== gpib – Glucose-6-phosphate isomerase in Danio rerio ==

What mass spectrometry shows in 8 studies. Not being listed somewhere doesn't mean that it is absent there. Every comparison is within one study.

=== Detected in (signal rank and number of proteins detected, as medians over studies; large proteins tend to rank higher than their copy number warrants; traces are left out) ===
  ventricle; rank 100 of 5000 (1 study)
  atrium; rank 200 of 5300 (1 study)
  heart; rank 170 of 1200 (1 study)
  larval trunk; rank 500 of 5700 (1 study)
  heart ventricle; rank 160 of 440 (1 study)
  heart atrium; rank 430 of 830 (1 study)
  larva; rank 2000 of 6000 (1 study)
  eye; rank 1400 of 2700 (1 study)
  sperm; rank 2800 of 4700 (1 study)

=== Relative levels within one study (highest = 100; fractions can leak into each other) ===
  fractions of heart ventricle: whole 100, half-decellularized extracellular matrix 28, decellularized extracellular matrix 23